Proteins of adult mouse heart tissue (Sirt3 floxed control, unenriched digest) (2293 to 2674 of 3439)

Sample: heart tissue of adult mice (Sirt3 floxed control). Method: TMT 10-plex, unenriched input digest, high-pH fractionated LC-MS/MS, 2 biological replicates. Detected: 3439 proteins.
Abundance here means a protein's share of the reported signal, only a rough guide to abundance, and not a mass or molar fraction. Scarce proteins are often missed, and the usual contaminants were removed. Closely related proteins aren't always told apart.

Gene	Accession	Name	Amount (ppm)
Rab3gap1	Q80UJ7	Rab3 GTPase-activating protein catalytic subunit	31
Plekha6	Q7TQG1	Pleckstrin homology domain-containing family A member 6	31
Dip2c	B2RQ71	Dip2c protein	31
Mrps17	Q9CQE3	Small ribosomal subunit protein uS17m	31
Chmp2b	Q8BJF9	Charged multivesicular body protein 2b	31
Uba2	Q9Z1F9	SUMO-activating enzyme subunit 2	31
Tpd52	F8WHQ1	Tumor protein D52	31
Homer2	Q9QWW1	Homer protein homolog 2	31
H2bc18/H2bc9	Q64525	Histone H2B type 2-B	31
Usp4	P35123	Ubiquitin carboxyl-terminal hydrolase 4	31
Atxn2	E9QM77	Ataxin-2	31
Tmem11	Q8BK08	Transmembrane protein 11, mitochondrial	31
Tmem177	Q8BPE4	Transmembrane protein 177	31
Herc4	Q6PAV2	Probable E3 ubiquitin-protein ligase HERC4	31
Dnajc13	D4AFX7	DnaJ heat shock protein family (Hsp40) member C13	30
Npc1	O35604	NPC intracellular cholesterol transporter 1	30
Pet100	P0DJE0	Protein PET100 homolog, mitochondrial	30
Atp6v0d1	P51863	V-type proton ATPase subunit d 1	30
Cd81	P35762	CD81 antigen	30
Mrps21	P58059	Small ribosomal subunit protein bS21m	30
Tesc	Q9JKL5	Calcineurin B homologous protein 3	30
Palm	Q9Z0P4	Paralemmin-1	30
Rasgrf2	P70392	Ras-specific guanine nucleotide-releasing factor 2	30
Rmdn3	Q3UJU9	Regulator of microtubule dynamics protein 3	30
Ahsa2/Ahsa1	Q8N9S3	Activator of 90 kDa heat shock protein ATPase homolog 2	30
Rap1a	P62835	Ras-related protein Rap-1A	30
Sdhaf4	Q8BTE0	Succinate dehydrogenase assembly factor 4, mitochondrial	30
Dctn4	Q8CBY8	Dynactin subunit 4	30
Agfg1	A0A087WR52	Arf-GAP domain and FG repeat-containing protein 1	30
Ilf2	Q9CXY6	Interleukin enhancer-binding factor 2	30
Tomm6	Q9CQN3	Mitochondrial import receptor subunit TOM6 homolog	30
Sephs2	P97364	Selenide, water dikinase 2	30
Lsm14b/Hadhb/Lsm14a	Q8CGC4	Protein LSM14 homolog B	30
Sec16a	E9QAT4	Protein transport protein Sec16A	30
Mtor	Q9JLN9	Serine/threonine-protein kinase mTOR	30
P4ha1	Q60715	Prolyl 4-hydroxylase subunit alpha-1	30
Hsd11b1	P50172	11-beta-hydroxysteroid dehydrogenase 1	30
S100a9	P31725	Protein S100-A9	30
Stx4	P70452	Syntaxin-4	30
Pdf	S4R2K0	Peptide deformylase, mitochondrial	30
Ufl1	Q8CCJ3	E3 UFM1-protein ligase 1	30
FAM120A	Q6A0A9	Constitutive coactivator of PPAR-gamma-like protein 1	30
Ubqln1	Q8R317	Ubiquilin-1	29
Naa50	Q6PGB6	N-alpha-acetyltransferase 50	29
Cdv3	Q4VAA2	Protein CDV3	29
Dcakd	Q8BHC4	Dephospho-CoA kinase domain-containing protein	29
Comtd1	Q8BIG7	Catechol O-methyltransferase domain-containing protein 1	29
Tmem126a	Q9D8Y1	Transmembrane protein 126A	29
Pdcd6	P12815	Programmed cell death protein 6	29
Cox16	Q9CR63	Cytochrome c oxidase assembly protein COX16 homolog, mitochondrial	29
Fhl3	Q9R059	Four and a half LIM domains protein 3	29
Esam	Q925F2	Endothelial cell-selective adhesion molecule	29
Mbnl1	A0A0A6YVV8	Muscleblind-like protein 1	29
Hsd17b12	O70503	Very-long-chain 3-oxoacyl-CoA reductase	29
Apex1	P28352	DNA repair nuclease/redox regulator APEX1	29
Ap1m1	P35585	AP-1 complex subunit mu-1	29
Sumo2	P61957	Small ubiquitin-related modifier 2	29
Vps36	Q91XD6	Vacuolar protein-sorting-associated protein 36	29
Prkra	Q9WTX2	Interferon-inducible double-stranded RNA-dependent protein kinase activator A	29
Sh3glb2	A2AWI7	Endophilin-B2	29
Itgb1bp2	Q9R000	Integrin beta-1-binding protein 2	29
H6pd	A2A7A7	GDH/6PGL endoplasmic bifunctional protein	29
Tsc22d3/Tsc22d4	Q9Z2S7	TSC22 domain family protein 3	29
Tomm34	Q9CYG7	Mitochondrial import receptor subunit TOM34	29
Lrg1	Q91XL1	Leucine-rich HEV glycoprotein	29
Nagk	Q9D997	N-acetyl-D-glucosamine kinase	29
Sorbs3	Q9R1Z8	Vinexin	29
Retreg1	Q8VE91	Reticulophagy regulator 1	29
Aldh1l2	Q8K009	Mitochondrial 10-formyltetrahydrofolate dehydrogenase	29
Trmt10c	Q3UFY8	tRNA methyltransferase 10 homolog C	29
H2-Q10	P01898	H-2 class I histocompatibility antigen, Q10 alpha chain	29
Stx12	Q9ER00	Syntaxin-12	28
Hacd3	Q8K2C9	Very-long-chain (3R)-3-hydroxyacyl-CoA dehydratase 3	28
Mybbp1a	Q7TPV4	Myb-binding protein 1A	28
Gmppb	Q8BTZ7	Mannose-1-phosphate guanylyltransferase catalytic subunit beta	28
Plcg2	Q8CIH5	1-phosphatidylinositol 4,5-bisphosphate phosphodiesterase gamma-2	28
Pspc1	Q8R326	Paraspeckle component 1	28
Tor1aip1	Q921T2	Torsin-1A-interacting protein 1	28
Arpc5l	Q9D898	Actin-related protein 2/3 complex subunit 5-like protein	28
Mpp1	P70290	55 kDa erythrocyte membrane protein	28
Nans	Q99J77	N-acetylneuraminate-9-phosphate synthase	28
Uap1l1	Q3TW96	UDP-N-acetylhexosamine pyrophosphorylase-like protein 1	28
Cox11	Q6P8I6	Cytochrome c oxidase assembly protein COX11, mitochondrial	28
Arf5	P84084	ADP-ribosylation factor 5	28
Plbd1	A0A0R4J0B2	Phospholipase B-like 1	28
Ccny/Ccnyl1	Q8BGU5	Cyclin-Y	28
Eif3f	Q9DCH4	Eukaryotic translation initiation factor 3 subunit F	28
Nif3l1	Q9EQ80	NIF3-like protein 1	28
Mrpl52	Q9D0Y8	Large ribosomal subunit protein mL52	28
Zfyve19	Q9DAZ9	Abscission/NoCut checkpoint regulator	28
Cad	B2RQC6	Multifunctional protein CAD	28
Set	Q9EQU5	Protein SET	27
Card19	Q9D1I2	Caspase recruitment domain-containing protein 19	27
Hmgn5	Q9JL35	High mobility group nucleosome-binding domain-containing protein 5	27
Snf8	Q9CZ28	Vacuolar-sorting protein SNF8	27
Nufip2	Q5F2E7	FMR1-interacting protein NUFIP2	27
Slc4a3	P16283	Anion exchange protein 3	27
Mrpl57	Q9CQF8	Large ribosomal subunit protein mL63	27
Hsbp1	Q9CQZ1	Heat shock factor-binding protein 1	27
Eif3k	Q9DBZ5	Eukaryotic translation initiation factor 3 subunit K	27
Rbm20/Matr3	Q3UQS8	RNA-binding protein 20	27
Sephs1/Sephs2	Q8BH69	Selenide, water dikinase 1	27
Chtop	Q9CY57	Chromatin target of PRMT1 protein	27
Ccdc146	E9Q9F7	Coiled-coil domain-containing protein 146	27
Pecr	Q99MZ7	Peroxisomal trans-2-enoyl-CoA reductase	27
Puf60	Q3UEB3	Poly(U)-binding-splicing factor PUF60	27
Tmem43	Q9DBS1	Transmembrane protein 43	27
Rnf123	Q5XPI3	E3 ubiquitin-protein ligase RNF123	27
Stx8	O88983	Syntaxin-8	27
Atxn10	P28658	Ataxin-10	27
Mia2	A0A1W2P711	Melanoma inhibitory activity protein 2	27
Cyrib	Q921M7	CYFIP-related Rac1 interactor B	27
Insr	P15208	Insulin receptor	27
Kctd12	A0A0R4J2B2	BTB/POZ domain-containing protein KCTD12	27
Egfr	Q01279	Epidermal growth factor receptor	27
M6pr	P24668	Cation-dependent mannose-6-phosphate receptor	27
Myadm	O35682	Myeloid-associated differentiation marker	27
Znf22	Q9ERU3	Zinc finger protein 22	27
Tmem70	A0A0R4J272	Transmembrane protein 70, mitochondrial	27
H3c1	P68433	Histone H3.1	27
Pptc7	Q6NVE9	Protein phosphatase PTC7 homolog	27
Pnkd	A0A0R4J1J1	MCG114807, isoform CRA_c	27
H2bc21/H2bu2	Q64524	Histone H2B type 2-E	27
Csl	Q80X68	Citrate synthase	27
Dctn6	Q9WUB4	Dynactin subunit 6	27
Tbcb	Q9D1E6	Tubulin-folding cofactor B	27
Akt2	Q60823	RAC-beta serine/threonine-protein kinase	27
Eng	Q63961	Endoglin	27
Itm2b	O89051	Integral membrane protein 2B	27
Trmu	Q9DAT5	Mitochondrial tRNA-specific 2-thiouridylase 1	27
Ccdc6	D3YZP9	Coiled-coil domain-containing protein 6	27
Mycbp	Q9EQS3	c-Myc-binding protein	26
Ca3	P16015	Carbonic anhydrase 3	26
Tbce/Eprs1	Q8CIV8	Tubulin-specific chaperone E	26
Pik3r4/Unc45b	Q8VD65	Phosphoinositide 3-kinase regulatory subunit 4	26
Lyrm9	E9PX24	LYR motif-containing protein 9	26
Fam98b	Q80VD1	Protein FAM98B	26
Syne1	A0A1L1STC6	Nesprin-1	26
Pi4ka	E9Q3L2	Phosphatidylinositol 4-kinase alpha	26
Fasn	P19096	Fatty acid synthase	26
Kif1b	A2AH75	Kinesin family member 1B, isoform CRA_a	26
Nppa	P05125	Natriuretic peptides A	26
Itih3	Q61704	Inter-alpha-trypsin inhibitor heavy chain H3	26
C8g	Q8VCG4	Complement component C8 gamma chain	26
Ppp2r3a	G3X9E8	MCG15724, isoform CRA_a	26
Fbln1	Q08879	Fibulin-1	26
Tmed7	D3YZZ5	Transmembrane p24-trafficking protein 7	26
Hnrnph1	Q8C2Q7	Heterogeneous nuclear ribonucleoprotein H	26
Thumpd1	Q99J36	THUMP domain-containing protein 1	26
Epn1	Q80VP1	Epsin-1	26
Gstt2	Q61133	Glutathione S-transferase theta-2	26
Tomm20	Q9DCC8	Mitochondrial import receptor subunit TOM20 homolog	26
Actl6a	Q9Z2N8	Actin-like protein 6A	26
Cope	O89079	Coatomer subunit epsilon	26
Plcg1	Q62077	1-phosphatidylinositol 4,5-bisphosphate phosphodiesterase gamma-1	26
Pgm3	Q9CYR6	Phosphoacetylglucosamine mutase	26
Tial1	P70318	Nucleolysin TIAR	25
Spag7	Q7TNE3	Sperm-associated antigen 7	25
Rbmxl1	Q91VM5	RNA binding motif protein, X-linked-like-1	25
Creld1	Q91XD7	Protein disulfide isomerase Creld1	25
Afg3l1	Q920A7	Mitochondrial inner membrane m-AAA protease component AFG3L1	25
Hbs1l	Q69ZS7	HBS1-like protein	25
Nes	Q6P5H2	Nestin	25
Gna11	P21278	Guanine nucleotide-binding protein subunit alpha-11	25
Gnpda1/Gnpda2	O88958	Glucosamine-6-phosphate deaminase 1	25
Hnrnph3	D3Z3N4	Heterogeneous nuclear ribonucleoprotein H3	25
AK157302	I3ITR1	Iron-sulfur cluster assembly 1 homolog, mitochondrial	25
Glrx2	Q923X4	Glutaredoxin-2, mitochondrial	25
Drg2	Q9QXB9	Developmentally-regulated GTP-binding protein 2	25
Ptpmt1	Q66GT5	Phosphatidylglycerophosphatase and protein-tyrosine phosphatase 1	25
Rilp	Q5ND29	Rab-interacting lysosomal protein	25
Ssr1	Q9CY50	Translocon-associated protein subunit alpha	25
Mtpap	Q9D0D3	Poly(A) RNA polymerase, mitochondrial	25
Trappc3	O55013	Trafficking protein particle complex subunit 3	25
Psip1	Q99JF8	PC4 and SFRS1-interacting protein	25
Ap3b1	Q9Z1T1	AP-3 complex subunit beta-1	25
Ddah2	Q99LD8	Putative hydrolase DDAH2	25
Tomm7	Q9D173	Mitochondrial import receptor subunit TOM7 homolog	25
Mul1	Q8VCM5	Mitochondrial ubiquitin ligase activator of NFKB 1	25
Mlf1	Q8JZS2	Myeloid leukemia factor 1	25
Dnajc8	Q6NZB0	DnaJ homolog subfamily C member 8	25
Hnrnpdl	D3YTQ3	Heterogeneous nuclear ribonucleoprotein D-like	25
Tm9sf2	P58021	Transmembrane 9 superfamily member 2	25
Hdhd3	Q9CYW4	Haloacid dehalogenase-like hydrolase domain-containing protein 3	24
Ufm1	P61961	Ubiquitin-fold modifier 1	24
Osbpl8	B9EJ86	Oxysterol-binding protein-related protein 8	24
Phldb1	D3Z0X5	Pleckstrin homology-like domain family B member 1	24
Hm13	Q9D8V0	Signal peptide peptidase	24
Pgm2	Q7TSV4	Phosphopentomutase	24
F9	P16294	Coagulation factor IX	24
Acsl6	Q8R1X1	Acyl-CoA synthetase long-chain family member 6	24
Prps1l3	G3UXL2	Phosphoribosyl pyrophosphate synthetase 1-like 3	24
Coa5	Q99M07	Cytochrome c oxidase assembly factor 5	24
Psme4	Q5SSW2	Proteasome activator complex subunit 4	24
Chmp1a	Q921W0	Charged multivesicular body protein 1a	24
Fmo2	Q8K2I3	Dimethylaniline monooxygenase [N-oxide-forming] 2	24
Prune2	Q52KR3	Protein prune homolog 2	24
Mrps23	Q8VE22	Small ribosomal subunit protein mS23	24
Ppp1r14c	Q8R4S0	Protein phosphatase 1 regulatory subunit 14C	24
Cnn3	Q9DAW9	Calponin-3	24
Ighg3	A0A1Y7VJN6	Immunoglobulin heavy constant gamma 3	24
Hras	Q61411	GTPase HRas	24
Hdhd5	Q91WM2	Haloacid dehalogenase-like hydrolase domain-containing 5	24
Filip1l	E0CYH7	Filamin A-interacting protein 1-like	24
Adprs	Q8CG72	ADP-ribosylhydrolase ARH3	24
Pbxip1	Q3TVI8	Pre-B-cell leukemia transcription factor-interacting protein 1	24
Tbcc	A0A0R4J0M1	Tubulin-specific Chaperone C	24
Htatsf1	Q8BGC0	17S U2 SnRNP complex component HTATSF1	24
Lemd2	Q6DVA0	LEM domain-containing protein 2	24
Hypk	Q9CR41	Huntingtin-interacting protein K	24
Tmx3	Q8BXZ1	Protein disulfide-isomerase TMX3	24
Timm23	Q9CXU4	Mitochondrial import inner membrane translocase subunit TIM23	24
Mrps18b	Q99N84	Small ribosomal subunit protein mS40	24
Clptm1	Q8VBZ3	Putative lipid scramblase CLPTM1	23
Nptn	P97300	Neuroplastin	23
Rhog	P84096	Rho-related GTP-binding protein RhoG	23
Rai14	Q9EP71	Ankycorbin	23
Serpinb1a	Q9D154	Leukocyte elastase inhibitor A	23
Dennd4c	A6H8H2	DENN domain-containing protein 4C	23
Cd38	P56528	ADP-ribosyl cyclase/cyclic ADP-ribose hydrolase 1	23
Lrrc1	Q80VQ1	Leucine-rich repeat-containing protein 1	23
C6	E9Q6D8	Complement component C6	23
Pam	P97467	Peptidyl-glycine alpha-amidating monooxygenase	23
Ctsf	Q9R013	Cathepsin F	23
Use1	E9Q496	Vesicle transport protein USE1	23
Mtdh	Q80WJ7	Protein LYRIC	23
Vps37c	Q8R105	Vacuolar protein sorting-associated protein 37C	23
Plcb4	Q91UZ1	Phosphoinositide phospholipase C	23
Prdx4	O08807	Peroxiredoxin-4	23
Macroh2a2	Q8CCK0	Core histone macro-H2A.2	23
Myh10	Q3UH59	Myosin-10	23
Ttc7b	A0A1Y7VL44	Tetratricopeptide repeat protein 7B	23
Ifi211	P0DOV1	Interferon-activable protein 211	23
Rbm25	B2RY56	RNA-binding protein 25	23
Emc10	A0A0X1KG67	ER membrane protein complex subunit 10	23
Tmem41b	Q8K1A5	Transmembrane protein 41B	23
Trappc13	J3QNW4	Trafficking protein particle complex subunit 13	23
Ltbp4	Q8K4G1	Latent-transforming growth factor beta-binding protein 4	23
Snrpc	Q62241	U1 small nuclear ribonucleoprotein C	23
Scamp2	Q9ERN0	Secretory carrier-associated membrane protein 2	23
Erc1	F8VPM7	ELKS/Rab6-interacting/CAST family member 1	23
Ube2r2	Q6ZWZ2	Ubiquitin-conjugating enzyme E2 R2	23
Phka1	A2AI87	Phosphorylase b kinase regulatory subunit alpha, skeletal muscle isoform	23
Ntn1	O09118	Netrin-1	22
Cirbp	P60824	Cold-inducible RNA-binding protein	22
mt-Co3	P00416	Cytochrome c oxidase subunit 3	22
Ccar2	Q8VDP4	Cell cycle and apoptosis regulator protein 2	22
Homer1	Q9Z2Y3	Homer protein homolog 1	22
Mrpl23	A0A1B0GSZ9	39S ribosomal protein L23, mitochondrial	22
Hmcn1/Ndufa13/Stat5b/…	D3YXG0	Hemicentin-1	22
Nudt21	Q9CQF3	Cleavage and polyadenylation specificity factor subunit 5	22
Acot8	P58137	Acyl-coenzyme A thioesterase 8	22
Pigs	Q6PD26	GPI-anchor transamidase component PIGS	22
Arvcf	P98203	Splicing regulator ARVCF	22
Ppp3r1	Q63810	Calcineurin subunit B type 1	22
Dhx15	O35286	ATP-dependent RNA helicase DHX15	22
Rap1gds1	E9Q912	Rap1 GTPase-GDP dissociation stimulator 1	22
Uevld/Rpl36	Q3U1V6	Ubiquitin-conjugating enzyme E2 variant 3	22
Ube2d1	P61080	Ubiquitin-conjugating enzyme E2 D1	22
Fkbp7	O54998	Peptidyl-prolyl cis-trans isomerase FKBP7	22
Galm	Q8K157	Galactose mutarotase	22
Wipi1	Q8R3E3	WD repeat domain phosphoinositide-interacting protein 1	22
Ass1	P16460	Argininosuccinate synthase	22
Nsun2	Q1HFZ0	RNA cytosine C(5)-methyltransferase NSUN2	22
Efhd2	Q8C845	EF-hand domain-containing protein D2	22
Eif2b3	B1AUN2	Eukaryotic translation initiation factor 2B, subunit 3	22
Lifr	P42703	Leukemia inhibitory factor receptor	22
Ubtf	P25976	Nucleolar transcription factor 1	22
Slc12a6	Q924N4	Solute carrier family 12 member 6	22
Isg15	Q64339	Ubiquitin-like protein ISG15	21
Selenof	A0A0R4J0K1	Selenoprotein F	21
Thbd	P15306	Thrombomodulin	21
Uqcc3	Q8K2T4	Ubiquinol-cytochrome-c reductase complex assembly factor 3	21
Kif13b	E9Q4K7	Kinesin family member 13B	21
Rae1	Q8C570	mRNA export factor	21
Lpcat3	Q91V01	Lysophospholipid acyltransferase 5	21
Nras/Kras	P08556	GTPase NRas	21
Rcn1	Q05186	Reticulocalbin-1	21
Mrpl33	Q9CQP0	Large ribosomal subunit protein bL33m	21
Bri3bp	Q8BXV2	BRI3-binding protein	21
Selenop	P70274	Selenoprotein P	21
Alg5	Q9DB25	Dolichyl-phosphate beta-glucosyltransferase	21
S100a8	P27005	Protein S100-A8	21
Prpsap2	Q8R574	Phosphoribosyl pyrophosphate synthase-associated protein 2	21
Iah1	Q9DB29	Isoamyl acetate-hydrolyzing esterase 1 homolog	21
Gatc	Q8CBY0	Glutamyl-tRNA(Gln) amidotransferase subunit C, mitochondrial	21
Dffa	O54786	DNA fragmentation factor subunit alpha	21
Rpa1	Q5SWN2	Replication protein A 70 kDa DNA-binding subunit	21
Hgs	Q3UMA3	Hepatocyte growth factor-regulated tyrosine kinase substrate	21
Slc25a35	Q5SWT3	Solute carrier family 25 member 35	21
Lyn/Cdk13/Cdk17/…	P25911	Tyrosine-protein kinase Lyn	21
Eif4ebp1	Q60876	Eukaryotic translation initiation factor 4E-binding protein 1	21
Slc25a34	A2ADF7	Solute carrier family 25 member 34	21
Aak1	Q3UHJ0	AP2-associated protein kinase 1	21
Egln1	Q91YE3	Egl nine homolog 1	21
Lypd8l	Q6YI28	EP1	21
Emc4	Q9CZX9	ER membrane protein complex subunit 4	21
Ppp2r5d	Q91V89	Protein phosphatase 2, regulatory subunit B (B56), delta isoform	21
Cmc1	Q9CPZ8	COX assembly mitochondrial protein homolog	21
Abhd12	Q99LR1	Lysophosphatidylserine lipase ABHD12	21
Cyb5a	P56395	Cytochrome b5	21
Gm20671	F6TVX7	Predicted gene 20671	21
Pepd	Q11136	Xaa-Pro dipeptidase	20
Mrpl54	Q9CPW3	Large ribosomal subunit protein mL54	20
Jpt1	P97825	Jupiter microtubule associated homolog 1	20
Hook3	Q8BUK6	Protein Hook homolog 3	20
Col18a1	E9QPX1	Collagen alpha-1(XVIII) chain	20
Cox18	G5E8U6	COX18 cytochrome c oxidase assembly homolog (S. cerevisiae), isoform CRA_c	20
Gm20498	E9PVN6	Predicted gene 20498	20
Arl3	Q9WUL7	ADP-ribosylation factor-like protein 3	20
Syap1	Q9D5V6	Synapse-associated protein 1	20
Naa10	Q9QY36	N-alpha-acetyltransferase 10	20
Srp9	P49962	Signal recognition particle 9 kDa protein	20
Ubap2	Q91VX2	Ubiquitin-associated protein 2	20
Dkc1	Q9ESX5	H/ACA ribonucleoprotein complex subunit DKC1	20
Srp54	P14576	Signal recognition particle subunit SRP54	20
Cyth1	A2A517	Cytohesin-1	20
Skic8	Q9ERF3	Superkiller complex protein 8	20
Tmx4	Q8C0L0	Thioredoxin-related transmembrane protein 4	20
Fkbp2	P45878	Peptidyl-prolyl cis-trans isomerase FKBP2	20
Lgals3	P16110	Galectin-3	20
Tnks1bp1	P58871	182 kDa tankyrase-1-binding protein	20
Mrpl34	Q99N91	Large ribosomal subunit protein bL34m	20
Hdgfl2	Q3UMU9	Hepatoma-derived growth factor-related protein 2	20
Alpk2	Q91ZB0	Alpha-protein kinase 2	20
Carnmt1	Q80UY1	Carnosine N-methyltransferase	20
Abcc1	O35379	Multidrug resistance-associated protein 1	20
Fbxo22	Q78JE5	F-box only protein 22	20
Acin1	Q9JIX8	Apoptotic chromatin condensation inducer in the nucleus	20
Ssrp1/Hmgb1/Hmgb3/…	Q08943	FACT complex subunit SSRP1	20
Nek9	Q8K1R7	Serine/threonine-protein kinase Nek9	20
Mrpl51	Q9CPY1	Large ribosomal subunit protein mL51	20
Lrrc20	Q8CI70	Leucine-rich repeat-containing protein 20	19
Gng11	P61953	Guanine nucleotide-binding protein G(I)/G(S)/G(O) subunit gamma-11	19
Mospd1	Q8VEL0	Motile sperm domain-containing protein 1	19
Hdac2	A0A0R4J008	Histone deacetylase	19
Ago1	Q8CJG1	Protein argonaute-1	19
Mmp25	Q3U435	Matrix metalloproteinase-25	19
Rpa3	Q9CQ71	Replication protein A 14 kDa subunit	19
Rida	P52760	2-iminobutanoate/2-iminopropanoate deaminase	19
Adss2/Adss1	P46664	Adenylosuccinate synthetase isozyme 2	19
Adcy6	F8VQ52	Adenylate cyclase type 6	19
Mief2	Q5NCS9	Mitochondrial dynamics protein MID49	19
Fitm2	P59266	Acyl-coenzyme A diphosphatase FITM2	19
Tm9sf3	Q9ET30	Transmembrane 9 superfamily member 3	19
Vcan	Q62059	Versican core protein	19
Cspg4	Q8VHY0	Chondroitin sulfate proteoglycan 4	19
Raf1	Q99N57	RAF proto-oncogene serine/threonine-protein kinase	19
Fxn	O35943	Frataxin, mitochondrial	19
Ssr4	Q9D8L3	Signal sequence receptor, delta	19
Arfgap1	V9GXM1	ADP-ribosylation factor GTPase-activating protein 1	19
Ubr3	F6QC57	E3 ubiquitin-protein ligase UBR3	19
Fitm1	Q91V79	Fat storage-inducing transmembrane protein 1	19
Twf1	Q91YR1	Twinfilin-1	19
Usp19	J3KMM1	Ubiquitin carboxyl-terminal hydrolase 19	19
Nfia	Q02780	Nuclear factor 1 A-type	19
Gpat3	Q8C0N2	Glycerol-3-phosphate acyltransferase 3	19
Commd9	Q8K2Q0	COMM domain-containing protein 9	19
Arg1	Q61176	Arginase-1	19
Tmem263	Q9DAM7	Transmembrane protein 263	19
Serpina10	Q8R121	Protein Z-dependent protease inhibitor	19
Vamp5	Q9Z2P8	Vesicle-associated membrane protein 5	19
Art1	Q60935	GPI-linked NAD(P)(+)--arginine ADP-ribosyltransferase 1	19
Rpl19	P84099	Large ribosomal subunit protein eL19	19
Ube2o	Q6ZPJ3	(E3-independent) E2 ubiquitin-conjugating enzyme UBE2O	19
Cdipt	A0A0U1RQ57	CDP-diacylglycerol--inositol 3-phosphatidyltransferase	19
Prph	G3X981	Peripherin	19
Eif2d	A0A0R4J298	Eukaryotic translation initiation factor 2D	19
Ncam1	P13595	Neural cell adhesion molecule 1	19
Strip2/Strip1	Q8C9H6	Striatin-interacting proteins 2	19
Nrd1	A2A9Q2	Nardilysin, N-arginine dibasic convertase, NRD convertase 1	19
U2af1	Q9D883	Splicing factor U2AF 35 kDa subunit	19
Wdr45b	Q9CR39	WD repeat domain phosphoinositide-interacting protein 3	19
Urod	P70697	Uroporphyrinogen decarboxylase	19
Snrpn	P63163	Small nuclear ribonucleoprotein-associated protein N	18
Pla2g12a	Q9EPR2	Group XIIA secretory phospholipase A2	18
Pon1	P52430	Serum paraoxonase/arylesterase 1	18
Pdcd10	Q8VE70	Programmed cell death protein 10	18
Lancl2	Q9JJK2	LanC-like protein 2	18
Epm2aip1/Nadk2	Q8VEH5	EPM2A-interacting protein 1	18
Cdk5rap3	Q99LM2	CDK5 regulatory subunit-associated protein 3	18
Atl3	Q91YH5	Atlastin-3	18